## ltaE (Low specificity L-threonine aldolase), Escherichia coli [P75823]

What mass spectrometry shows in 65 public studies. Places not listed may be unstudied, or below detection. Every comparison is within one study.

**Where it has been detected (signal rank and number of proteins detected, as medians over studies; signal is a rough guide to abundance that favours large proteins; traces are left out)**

- cultured cells (Escherichia coli with Piromyces finnis)	rank 630 of 1600 (1 study)
- cultured cells	rank 690 of 1800 (58 studies, middle half 570 to 810)
- cultured cells (Escherichia coli with Escherichia virus T7)	rank 910 of 2700 (1 study)
- adhered cells	rank 580 of 1000 (1 study)
- biofilm	rank 850 of 2100 (2 studies, 820 to 880)
- cultured cells (Escherichia coli with Eggerthella lenta)	rank 740 of 1300 (1 study)
- cultured cells (Escherichia coli with Escherichia phage hildybeyeler)	rank 1100 of 2400 (1 study)

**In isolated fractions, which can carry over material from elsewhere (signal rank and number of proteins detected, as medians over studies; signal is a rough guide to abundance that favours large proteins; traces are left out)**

- cultured cells, soluble fraction	rank 440 of 2100 (1 study)
- cultured cells, soluble high molecular weight fraction	rank 420 of 1800 (1 study)
- cultured cells, insoluble fraction	rank 490 of 2200 (1 study)

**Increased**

- periplasmic hGH production (PhoA signal peptide) vs empty vector — Escherichia coli W3110 Δrha cells carrying a rhamnose-inducible expression vector, grown in LB — 1.7-fold (n=3)
- aerobic vs anaerobic growth, wild type — Escherichia coli K-12 MG1655 cells grown in MOPS glucose minimal medium — 1.9-fold (n=3)

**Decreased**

- 90 min outgrowth vs stationary phase (0 min) — Escherichia coli K-12 cells growing in LB — 2-fold (n=2)
- sdsR deletion vs wild type — Escherichia coli K-12 MG1655 cells grown in Gutnick minimal medium and nitrogen-starved for 24 h — 1.6-fold (n=3)
- nitroxoline-resistant mutant M10 vs wild type — Escherichia coli ATCC 25922 grown to early stationary phase in Mueller-Hinton broth — 1.9-fold (n=4)
- 5x rnpA49 amplification vs rnpA49 parent, both at 30 C — Escherichia coli K-12 MG1655 cultures — 1.3-fold (n=2)
- 5x rnpA49 amplification vs rnpA49 parent, both at 40 C — Escherichia coli K-12 MG1655 cultures — 1.3-fold (n=2)
- corramycin (0.125x MIC) vs DMSO — Escherichia coli ATCC 25922 cells grown in LB to early stationary phase — 1.6-fold (n=4)